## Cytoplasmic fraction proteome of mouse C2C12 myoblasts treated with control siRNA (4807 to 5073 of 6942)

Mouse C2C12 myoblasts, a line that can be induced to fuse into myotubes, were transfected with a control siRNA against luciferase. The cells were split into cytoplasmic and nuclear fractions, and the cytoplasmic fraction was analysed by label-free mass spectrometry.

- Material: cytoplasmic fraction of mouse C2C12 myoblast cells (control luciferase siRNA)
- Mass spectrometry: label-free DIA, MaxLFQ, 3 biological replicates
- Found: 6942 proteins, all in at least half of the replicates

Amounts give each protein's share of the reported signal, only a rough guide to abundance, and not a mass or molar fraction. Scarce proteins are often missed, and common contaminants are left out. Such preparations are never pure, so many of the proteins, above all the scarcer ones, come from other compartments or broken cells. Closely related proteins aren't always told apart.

- Pycr1 (Pyrroline-5-carboxylate reductase 1, mitochondrial)	17 ppm, usual location: mitochondrion
- Glcci1 (Glucocorticoid-induced transcript 1 protein)	17 ppm
- Ypel5 (Protein yippee-like 5)	17 ppm, usual location: nucleus and cytoplasm
- Nhp2 (H/ACA ribonucleoprotein complex subunit 2)	17 ppm, usual location: nucleus and nucleolus
- Fxn (Frataxin, mitochondrial)	17 ppm, usual location: mitochondrion and cytoplasm
- Rbm5 (RNA-binding protein 5)	17 ppm, usual location: nucleus
- Gpbp1 (Vasculin)	17 ppm, usual location: nucleus
- Capn5 (Calpain-5)	17 ppm
- Cdc20 (Cell division cycle protein 20 homolog)	17 ppm, usual location: cytoplasm and cytoskeleton
- Tsc22d1 (TSC22 domain family protein 1)	17 ppm, usual location: cytoplasm and nucleus
- Polr1a (DNA-directed RNA polymerase I subunit RPA1)	17 ppm, usual location: nucleus and nucleolus
- Rbl1 (Retinoblastoma-like protein 1)	17 ppm, usual location: nucleus
- Alkbh5 (RNA demethylase ALKBH5)	17 ppm, usual location: nucleus
- Exosc6 (Exosome complex component MTR3)	17 ppm, usual location: cytoplasm and nucleus
- Mettl7a1 (Methyltransferase-like 7A1)	17 ppm
- Ttc21b (Tetratricopeptide repeat protein 21B)	17 ppm, usual location: cytoplasm and cytoskeleton
- Mrpl34 (Large ribosomal subunit protein bL34m)	17 ppm, usual location: mitochondrion
- Akap10 (A-kinase anchor protein 10, mitochondrial)	17 ppm, usual location: mitochondrion and membrane
- Tent4b (Terminal nucleotidyltransferase 4B)	17 ppm, usual location: nucleus and nucleolus
- Tut4 (Terminal uridylyltransferase 4)	17 ppm, usual location: nucleus and cytoplasm
- Spg7 (Mitochondrial inner membrane m-AAA protease component paraplegin)	17 ppm, usual location: mitochondrion
- Rpl7l1 (Large ribosomal subunit protein uL30-like 1)	17 ppm
- Rpgrip1l (Protein fantom)	17 ppm, usual location: cytoplasm and cytoskeleton
- Dcaf5 (DDB1- and CUL4-associated factor 5)	17 ppm
- Utp6 (U3 small nucleolar RNA-associated protein 6 homolog)	17 ppm, usual location: nucleus and nucleolus
- Derl1 (Derlin-1)	17 ppm, usual location: endoplasmic reticulum
- Rdh10 (Retinol dehydrogenase 10)	17 ppm, usual location: microsome membrane and endoplasmic reticulum
- Plpp3 (Phospholipid phosphatase 3)	17 ppm, usual location: cell membrane and basolateral cell membrane
- Ephb4 (Ephrin type-B receptor 4)	17 ppm, usual location: cell membrane
- Il10rb (Interleukin-10 receptor subunit beta)	17 ppm, usual location: membrane
- Kif22 (Kinesin-like protein KIF22)	17 ppm, usual location: nucleus and cytoplasm
- Auh (Methylglutaconyl-CoA hydratase, mitochondrial)	17 ppm, usual location: mitochondrion
- Ugt1a6 (UDP-glucuronosyltransferase 1A6)	17 ppm, usual location: microsome and endoplasmic reticulum
- Stx2 (Syntaxin-2)	17 ppm, usual location: membrane
- Phka2 (Phosphorylase b kinase regulatory subunit alpha, liver isoform)	17 ppm, usual location: cell membrane
- Krr1 (KRR1 small subunit processome component homolog)	17 ppm, usual location: nucleus and nucleolus
- Pts (6-pyruvoyl tetrahydrobiopterin synthase)	17 ppm
- Lztr1 (Leucine-zipper-like transcriptional regulator 1)	17 ppm, usual location: endomembrane system and recycling endosome
- Sgcb (Beta-sarcoglycan)	17 ppm, usual location: cell membrane and sarcolemma
- Ep300 (Histone acetyltransferase p300)	17 ppm, usual location: cytoplasm and nucleus
- Helz2 (3'-5' exoribonuclease HELZ2)	17 ppm, usual location: cytoplasm
- Cox18 (Cytochrome c oxidase assembly protein COX18, mitochondrial)	17 ppm, usual location: mitochondrion
- L3mbtl3 (Lethal(3)malignant brain tumor-like protein 3)	17 ppm, found in 2 of 3, usual location: nucleus
- Ccm2 (Cerebral cavernous malformations protein 2 homolog)	17 ppm, usual location: cytoplasm
- Vps8 (Vacuolar protein sorting-associated protein 8 homolog)	17 ppm
- Usp32 (Ubiquitin carboxyl-terminal hydrolase 32)	17 ppm, usual location: Golgi
- Coq4 (Ubiquinone biosynthesis protein COQ4 homolog, mitochondrial)	17 ppm, usual location: mitochondrion
- Hirip3 (HIRA-interacting protein 3)	17 ppm, usual location: nucleus
- Pcf11 (Pre-mRNA cleavage complex 2 protein Pcf11)	17 ppm, usual location: nucleus
- Fpgs (Folylpolyglutamate synthase, mitochondrial)	17 ppm, usual location: mitochondrion and cytoplasm
- Snip1 (Smad nuclear-interacting protein 1)	17 ppm, usual location: nucleus
- Acbd6 (Acyl-CoA-binding domain-containing protein 6)	17 ppm, usual location: cytoplasm and nucleus
- Yif1a (Protein YIF1A)	17 ppm, usual location: endoplasmic reticulum and Golgi
- Fam3a (Protein FAM3A)	17 ppm, usual location: secreted
- Map4k3 (Mitogen-activated protein kinase kinase kinase kinase 3)	17 ppm
- Sphk1 (Sphingosine kinase 1)	17 ppm, usual location: cytoplasm and endosome membrane
- Pdcd2l (Programmed cell death protein 2-like)	17 ppm
- Atpaf2 (ATP synthase mitochondrial F1 complex assembly factor 2)	17 ppm, usual location: mitochondrion
- Txnrd3 (Thioredoxin reductase 3)	17 ppm, usual location: cytoplasm and nucleus
- Adnp (Activity-dependent neuroprotector homeobox protein)	17 ppm, usual location: nucleus and chromosome
- Chpf2 (Hexosyltransferase)	17 ppm
- L3hypdh (Trans-L-3-hydroxyproline dehydratase)	17 ppm
- Commd8 (COMM domain-containing protein 8)	17 ppm, usual location: cytoplasm and nucleus
- Dnajc25 (DnaJ homolog subfamily C member 25)	17 ppm, usual location: membrane
- Ciao3 (Cytosolic iron-sulfur assembly component 3)	17 ppm
- Cog8 (Conserved oligomeric Golgi complex subunit 8)	17 ppm, usual location: Golgi
- Pam (Peptidyl-glycine alpha-amidating monooxygenase)	17 ppm, usual location: cytoplasmic vesicle and secretory vesicle membrane
- Oscp1 (Protein OSCP1)	17 ppm, usual location: basal cell membrane
- Guf1 (Translation factor Guf1, mitochondrial)	17 ppm, usual location: mitochondrion
- Inpp5b (Type II inositol 1,4,5-trisphosphate 5-phosphatase)	17 ppm, usual location: cytoplasm and cytosol
- Samm50 (Sorting and assembly machinery component 50 homolog)	17 ppm, usual location: mitochondrion and cytoplasm
- Klhl26 (Kelch-like protein 26)	17 ppm
- Lemd3 (Inner nuclear membrane protein Man1)	17 ppm, usual location: nucleus
- Mkln1 (Muskelin)	17 ppm, usual location: cytoplasm and cytosol
- Q9D9H8 (Mitochondrial protein C2orf69 homolog)	17 ppm, usual location: mitochondrion
- Mt-Cyb (Cytochrome b)	17 ppm, usual location: mitochondrion
- Apol9b (Apolipoprotein L 9b)	17 ppm
- Mtcl3 (Microtubule cross-linking factor 3)	17 ppm, usual location: membrane
- E2f4 (Transcription factor E2F4)	17 ppm, usual location: nucleus
- Cisd3 (CDGSH iron-sulfur domain-containing protein 3, mitochondrial)	17 ppm, usual location: mitochondrion
- Lemd2 (LEM domain-containing protein 2)	17 ppm, usual location: nucleus and cytoplasm
- Smurf2 (E3 ubiquitin-protein ligase SMURF2)	17 ppm, usual location: nucleus and cytoplasm
- Tnrc6b (Trinucleotide repeat-containing gene 6B protein)	17 ppm, usual location: cytoplasm and p-body
- Mta3 (Metastasis-associated protein MTA3)	17 ppm, usual location: nucleus and cytoplasm
- Haus1 (HAUS augmin-like complex subunit 1)	17 ppm, usual location: cytoplasm and cytoskeleton
- Tbc1d10b (TBC1 domain family member 10B)	17 ppm, usual location: cytoplasm
- Ctcf (Transcriptional repressor CTCF)	17 ppm, usual location: nucleus and nucleoplasm
- Maco1 (Macoilin)	17 ppm, usual location: rough endoplasmic reticulum membrane and nucleus
- Tmem30a (Cell cycle control protein 50A)	17 ppm, usual location: membrane and cell membrane
- Grk6 (G protein-coupled receptor kinase 6)	17 ppm, usual location: membrane
- Macir (Macrophage immunometabolism regulator)	17 ppm, usual location: cytoplasm and cell projection
- Dip2b (Disco-interacting protein 2 homolog B)	17 ppm, usual location: cell projection and dendrite
- Foxo1 (Forkhead box protein O1)	17 ppm, usual location: cytoplasm and nucleus
- Prss23 (Serine protease 23)	17 ppm, usual location: secreted
- C1galt1c1 (C1GALT1-specific chaperone 1)	17 ppm, usual location: membrane
- Gigyf1 (GRB10-interacting GYF protein 1)	17 ppm
- Plcb4 (1-phosphatidylinositol 4,5-bisphosphate phosphodiesterase)	17 ppm
- Ddx59 (Probable ATP-dependent RNA helicase DDX59)	17 ppm, usual location: cytoplasm and nucleus
- Stag1 (Cohesin subunit SA-1)	17 ppm, usual location: nucleus and chromosome
- Dhrs13 (Dehydrogenase/reductase SDR family member 13)	17 ppm, usual location: secreted
- Rbck1 (RanBP-type and C3HC4-type zinc finger-containing protein 1)	17 ppm
- Hddc3 (Guanosine-3',5'-bis(diphosphate) 3'-pyrophosphohydrolase MESH1)	17 ppm
- Pou2f1 (POU domain, class 2, transcription factor 1)	17 ppm, usual location: nucleus
- Fam234b (Protein FAM234B)	16 ppm, usual location: membrane and Golgi
- Phf2 (Lysine-specific demethylase PHF2)	16 ppm, usual location: nucleus and nucleolus
- Rad9a (Cell cycle checkpoint control protein RAD9A)	16 ppm, usual location: nucleus
- Sytl5 (Synaptotagmin-like protein 5)	16 ppm, usual location: membrane
- Magee1 (Melanoma-associated antigen E1)	16 ppm, usual location: cytoplasm and perinuclear region
- Atp13a3 (Polyamine-transporting ATPase 13A3)	16 ppm, usual location: recycling endosome membrane and early endosome membrane
- Mios (GATOR2 complex protein MIOS)	16 ppm, usual location: lysosome
- Hps6 (BLOC-2 complex member HPS6)	16 ppm, usual location: microsome membrane and cytoplasm
- Pask (PAS domain-containing serine/threonine-protein kinase)	16 ppm, usual location: cytoplasm and nucleus
- Adar (Double-stranded RNA-specific adenosine deaminase)	16 ppm, usual location: cytoplasm and nucleus
- Med1 (Mediator of RNA polymerase II transcription subunit 1)	16 ppm, usual location: nucleus
- Ctdsp2 (Carboxy-terminal domain RNA polymerase II polypeptide A small phosphatase 2)	16 ppm, usual location: nucleus
- Ap4b1 (AP-4 complex subunit beta-1)	16 ppm, usual location: Golgi
- Vma12 (Vacuolar ATPase assembly protein VMA12)	16 ppm, usual location: cytoplasmic vesicle and copi-coated vesicle membrane
- Nde1 (Nuclear distribution protein nudE homolog 1)	16 ppm, usual location: cytoplasm and cytoskeleton
- Atp6v1g1 (V-type proton ATPase subunit G 1)	16 ppm, usual location: apical cell membrane
- Slc25a20 (Mitochondrial carnitine/acylcarnitine carrier protein)	16 ppm, usual location: mitochondrion
- Rap2a (Ras-related protein Rap-2a)	16 ppm, usual location: midbody and cell projection
- Vsig10 (V-set and immunoglobulin domain-containing protein 10)	16 ppm, usual location: membrane
- Bckdha (2-oxoisovalerate dehydrogenase subunit alpha, mitochondrial)	16 ppm, usual location: mitochondrion
- Nfat5 (Nuclear factor of activated T-cells 5)	16 ppm, usual location: nucleus and cytoplasm
- Txndc11 (Thioredoxin domain-containing protein 11)	16 ppm, usual location: endoplasmic reticulum
- Cetn3 (Centrin-3)	16 ppm, usual location: cytoplasm and cytoskeleton
- Ephb3 (Ephrin type-B receptor 3)	16 ppm, usual location: cell membrane and cell projection
- Dock8 (Dedicator of cytokinesis protein 8)	16 ppm, usual location: cytoplasm and cell membrane
- Mib1 (E3 ubiquitin-protein ligase MIB1)	16 ppm, usual location: cytoplasm and cytoskeleton
- Cnnm4 (Metal transporter CNNM4)	16 ppm, usual location: cell membrane
- Gtf2h2 (General transcription factor IIH subunit 2)	16 ppm, usual location: nucleus
- Ndufaf5 (Arginine-hydroxylase NDUFAF5, mitochondrial)	16 ppm, usual location: mitochondrion
- R3hcc1 (R3H and coiled-coil domain-containing protein 1)	16 ppm
- Rdh14 (Retinol dehydrogenase 14)	16 ppm
- Kbtbd4 (Kelch repeat and BTB domain-containing protein 4)	16 ppm
- Tanc2 (Protein TANC2)	16 ppm, usual location: cell projection and dendritic spine
- Notch3 (Neurogenic locus notch homolog protein 3)	16 ppm, usual location: cell membrane and nucleus
- Rcbtb1 (RCC1 and BTB domain-containing protein 1)	16 ppm, usual location: nucleus
- Tex2 (Testis-expressed protein 2)	16 ppm, usual location: endoplasmic reticulum and nucleus
- Cavin2 (Caveolae-associated protein 2)	16 ppm, usual location: cytoplasm and cytosol
- Ric8b (Chaperone Ric-8B)	16 ppm, usual location: cytoplasm and cell cortex
- Gcfc2 (Intron Large complex component GCFC2)	16 ppm, usual location: nucleus and nucleoplasm
- Pusl1 (tRNA pseudouridine synthase-like 1)	16 ppm
- Ppp1r10 (Serine/threonine-protein phosphatase 1 regulatory subunit 10)	16 ppm, usual location: nucleus and chromosome
- Arpc5l (Actin-related protein 2/3 complex subunit 5-like protein)	16 ppm, usual location: cytoplasm and cytoskeleton
- Kidins220 (Kinase D-interacting substrate 220)	16 ppm
- Gpr39 (G-protein coupled receptor 39)	16 ppm, usual location: cell membrane
- Zeb1 (Zinc finger E-box-binding homeobox 1)	16 ppm, usual location: nucleus
- Dynap (Dynactin-associated protein)	16 ppm
- Rilpl1 (RILP-like protein 1)	16 ppm, usual location: cytoplasm and cytosol
- Lmf1 (Lipase maturation factor 1)	16 ppm, usual location: endoplasmic reticulum
- Gpcpd1 (Glycerophosphocholine phosphodiesterase GPCPD1)	16 ppm, usual location: cytoplasm and cytosol
- Dock9 (Dedicator of cytokinesis protein 9)	16 ppm, usual location: endomembrane system
- Aar2 (Protein AAR2 homolog)	16 ppm
- Rad18 (E3 ubiquitin-protein ligase RAD18)	16 ppm, usual location: nucleus and cytoplasm
- Peg3 (Paternally-expressed gene 3 protein)	16 ppm, usual location: nucleus and cytoplasm
- Dtna (Dystrobrevin alpha)	16 ppm, usual location: cytoplasm and synapse
- Camkk1 (Calcium/calmodulin-dependent protein kinase kinase 1)	16 ppm, usual location: cytoplasm and nucleus
- Zfyve21 (Zinc finger FYVE domain-containing protein 21)	16 ppm, usual location: cell junction and focal adhesion
- Nr2c2ap (Nuclear receptor 2C2-associated protein)	16 ppm, usual location: nucleus
- Arhgap21 (Rho GTPase-activating protein 21)	16 ppm, usual location: Golgi and cell junction
- Ubr3 (E3 ubiquitin-protein ligase UBR3)	16 ppm, usual location: membrane
- Pnpla8 (Calcium-independent phospholipase A2-gamma)	16 ppm, usual location: endoplasmic reticulum and mitochondrion
- Dlg5 (Disks large homolog 5)	16 ppm, usual location: cell junction and cell membrane
- Hgfac (Hepatocyte growth factor activator serine protease)	16 ppm, usual location: secreted
- Cmss1 (Protein CMSS1)	16 ppm
- Nusap1 (Nucleolar and spindle-associated protein 1)	16 ppm, usual location: cytoplasm and nucleus
- Ankrd50 (Ankyrin repeat domain 50)	16 ppm
- Surf1 (Surfeit locus protein 1)	16 ppm, usual location: mitochondrion
- Dnajb2 (DnaJ homolog subfamily B member 2)	16 ppm, usual location: cytoplasm and nucleus
- Coq3 (Ubiquinone biosynthesis O-methyltransferase, mitochondrial)	16 ppm, usual location: mitochondrion
- Htt (Huntingtin)	16 ppm, usual location: cytoplasm and nucleus
- F8a1 (40-kDa huntingtin-associated protein)	16 ppm, usual location: cytoplasm and nucleus
- Rreb1 (Ras-responsive element-binding protein 1)	16 ppm, found in 2 of 3, usual location: nucleus
- 2410002F23Rik (RIKEN cDNA 2410002F23 gene)	16 ppm
- Asrgl1 (Isoaspartyl peptidase/L-asparaginase)	16 ppm, usual location: cytoplasm
- Pex6 (Peroxisomal ATPase PEX6)	16 ppm, usual location: cytoplasm and cytosol
- Trmt44 (Probable tRNA (uracil-O(2)-)-methyltransferase)	16 ppm, usual location: cytoplasm
- Pank4 (4'-phosphopantetheine phosphatase)	16 ppm, usual location: cytoplasm
- Supt4h1a/Supt4h1b (Transcription elongation factor SPT4-A)	16 ppm, usual location: nucleus
- Slc25a29 (Mitochondrial basic amino acids transporter)	16 ppm, usual location: mitochondrion
- Gtf3c1 (General transcription factor 3C polypeptide 1)	16 ppm, usual location: nucleus
- Sod3 (Extracellular superoxide dismutase [Cu-Zn])	16 ppm, usual location: secreted and extracellular space
- Osgepl1 (tRNA N6-adenosine threonylcarbamoyltransferase, mitochondrial)	16 ppm, usual location: mitochondrion
- Tgfb3 (Transforming growth factor beta-3 proprotein)	16 ppm, usual location: secreted and extracellular space
- Ect2 (Protein ECT2)	16 ppm, usual location: nucleus and cytoplasm
- Rassf1 (Ras association domain-containing protein 1)	16 ppm, usual location: cytoplasm and cytoskeleton
- Mrpl51 (Large ribosomal subunit protein mL51)	16 ppm, usual location: mitochondrion
- Ttc17 (Tetratricopeptide repeat protein 17)	16 ppm, usual location: cytoplasm and cell membrane
- Wwtr1 (WW domain-containing transcription regulator protein 1)	16 ppm, usual location: nucleus and cytoplasm
- Mapkap1 (Target of rapamycin complex 2 subunit MAPKAP1)	16 ppm, usual location: cell membrane and endoplasmic reticulum
- Dctd (Deoxycytidylate deaminase)	16 ppm
- Rbsn (Rabenosyn-5)	16 ppm, usual location: cell membrane and early endosome membrane
- Scyl3 (Protein-associating with the carboxyl-terminal domain of ezrin)	16 ppm, usual location: cytoplasm and Golgi
- Zdhhc20 (Palmitoyltransferase ZDHHC20)	16 ppm, usual location: Golgi and cell membrane
- Dvl3 (Segment polarity protein dishevelled homolog DVL-3)	16 ppm, usual location: cytoplasm
- Sema4c (Semaphorin-4C)	16 ppm, usual location: postsynaptic density membrane and cytoplasmic vesicle
- Ldlr (Low-density lipoprotein receptor)	16 ppm, usual location: cell membrane and membrane
- Lmcd1 (LIM and cysteine-rich domains protein 1)	16 ppm, usual location: cytoplasm and nucleus
- Rdh13 (Retinol dehydrogenase 13)	16 ppm, usual location: mitochondrion
- Dnajc11 (DnaJ homolog subfamily C member 11)	16 ppm, usual location: mitochondrion
- Rapsn (43 kDa receptor-associated protein of the synapse)	16 ppm, usual location: cell membrane and postsynaptic cell membrane
- Bcl9l (B-cell CLL/lymphoma 9-like protein)	16 ppm, usual location: nucleus
- Ahcyl2 (Putative adenosylhomocysteinase 3)	16 ppm, usual location: cytoplasm and microsome
- Haus8 (HAUS augmin-like complex subunit 8)	16 ppm, usual location: cytoplasm and cytoskeleton
- Vcan (Versican core protein)	16 ppm, usual location: secreted and extracellular space
- Pms1 (PMS1 homolog 1, mismatch repair system component)	16 ppm
- Snx11 (Sorting nexin-11)	16 ppm, usual location: cell membrane and endosome
- Nxt1 (NTF2-related export protein 1)	16 ppm, usual location: nucleus and cytoplasm
- Med12 (Mediator of RNA polymerase II transcription subunit 12)	16 ppm, usual location: nucleus
- Appl2 (DCC-interacting protein 13-beta)	16 ppm, usual location: early endosome membrane and nucleus
- Akr1c13 (Aldo-keto reductase family 1 member C13)	16 ppm
- Cav2 (Caveolin-2)	16 ppm, usual location: nucleus and cytoplasm
- Tlk2 (Serine/threonine-protein kinase tousled-like 2)	16 ppm, usual location: nucleus and nucleoplasm
- Tcirg1 (V-type proton ATPase subunit a)	16 ppm
- Tbc1d24 (TBC1 domain family member 24)	16 ppm, usual location: cell membrane and cytoplasm
- Ankrd40 (Ankyrin repeat domain-containing protein 40)	16 ppm
- Itprid2 (Protein ITPRID2)	16 ppm, usual location: cytoplasm
- Ing3 (Inhibitor of growth protein 3)	16 ppm, usual location: nucleus
- Fosl2 (Fos-related antigen 2)	16 ppm, usual location: nucleus
- Tor2a (Prosalusin)	16 ppm, usual location: secreted
- Acin1 (Apoptotic chromatin condensation inducer in the nucleus)	16 ppm, usual location: nucleus and nucleoplasm
- Aamdc (Mth938 domain-containing protein)	16 ppm, usual location: cytoplasm
- Coro7 (Coronin-7)	16 ppm, usual location: Golgi and cytoplasmic vesicle
- Arhgap42 (Rho GTPase-activating protein 42)	16 ppm
- IntS13 (Integrator complex subunit 13)	16 ppm, usual location: nucleus and cytoplasm
- Srsf10 (Serine/arginine-rich splicing factor 10)	16 ppm, usual location: nucleus
- Fam120b (Constitutive coactivator of peroxisome proliferator-activated receptor gamma)	15 ppm, usual location: nucleus
- Amz2 (Archaemetzincin-2)	15 ppm
- Mphosph10 (U3 small nucleolar ribonucleoprotein protein MPP10)	15 ppm, usual location: nucleus and nucleolus
- Jak2 (Tyrosine-protein kinase JAK2)	15 ppm, usual location: endomembrane system and cytoplasm
- Mycbp2 (E3 ubiquitin-protein ligase MYCBP2)	15 ppm, usual location: nucleus and cell projection
- Cdc37l1 (Hsp90 co-chaperone Cdc37-like 1)	15 ppm, usual location: cytoplasm
- Rad1 (Cell cycle checkpoint protein RAD1)	15 ppm, usual location: nucleus
- Gabpb1 (GA-binding protein subunit beta-1)	15 ppm, usual location: nucleus
- Pxylp1 (2-phosphoxylose phosphatase 1)	15 ppm, usual location: Golgi
- Ppp6r2 (Serine/threonine-protein phosphatase 6 regulatory subunit 2)	15 ppm, usual location: cytoplasm
- Ddr2 (Discoidin domain-containing receptor 2)	15 ppm, usual location: cell membrane
- Aurka (Aurora kinase A)	15 ppm, usual location: cytoplasm and cytoskeleton
- Smarcc2 (SWI/SNF complex subunit SMARCC2)	15 ppm, usual location: nucleus
- Magi1 (Membrane-associated guanylate kinase, WW and PDZ domain-containing protein 1)	15 ppm, usual location: cytoplasm and cell membrane
- Fkbpl (FK506-binding protein-like)	15 ppm
- Golm2 (Protein GOLM2)	15 ppm, usual location: membrane
- Dpy19l3 (Protein C-mannosyl-transferase DPY19L3)	15 ppm, usual location: endoplasmic reticulum
- Atr (Serine/threonine-protein kinase ATR)	15 ppm, usual location: nucleus and chromosome
- Limk2 (LIM domain kinase 2)	15 ppm, usual location: cytoplasm and cytoskeleton
- Rft1 (Man(5)GlcNAc(2)-PP-dolichol translocation protein RFT1)	15 ppm, usual location: endoplasmic reticulum
- Gmip (GEM-interacting protein)	15 ppm
- Rin3 (Ras and Rab interactor 3)	15 ppm, usual location: cytoplasm and cytoplasmic vesicle
- Dlg3 (Disks large homolog 3)	15 ppm
- Als2 (Alsin)	15 ppm
- Ergic2 (Endoplasmic reticulum-Golgi intermediate compartment protein 2)	15 ppm, usual location: endoplasmic reticulum and Golgi
- Mrpl32 (Large ribosomal subunit protein bL32m)	15 ppm, usual location: mitochondrion
- Atp2c1 (Calcium-transporting ATPase type 2C member 1)	15 ppm, usual location: Golgi
- Suz12 (Polycomb protein Suz12)	15 ppm, usual location: nucleus and chromosome
- A4galt (Lactosylceramide 4-alpha-galactosyltransferase)	15 ppm, usual location: Golgi
- Setd6 (N-lysine methyltransferase SETD6)	15 ppm, usual location: nucleus
- Trmu (Mitochondrial tRNA-specific 2-thiouridylase 1)	15 ppm, usual location: mitochondrion
- Cep41 (Centrosomal protein of 41 kDa)	15 ppm, usual location: cytoplasm and cytoskeleton
- Arrb1 (Beta-arrestin-1)	15 ppm, usual location: cytoplasm and nucleus
- Tonsl (Tonsoku-like protein)	15 ppm, usual location: nucleus and chromosome
- Clybl (Citramalyl-CoA lyase, mitochondrial)	15 ppm, usual location: mitochondrion
- Pfkfb2 (6-phosphofructo-2-kinase/fructose-2,6-bisphosphatase 2)	15 ppm
- Npr2 (Atrial natriuretic peptide receptor 2)	15 ppm, usual location: cell membrane
- Ift81 (Intraflagellar transport protein 81 homolog)	15 ppm, usual location: cell projection and cilium
- Gfod1 (Glucose-fructose oxidoreductase domain-containing protein 1)	15 ppm, usual location: secreted
- Nbea (Neurobeachin)	15 ppm, usual location: membrane and endomembrane system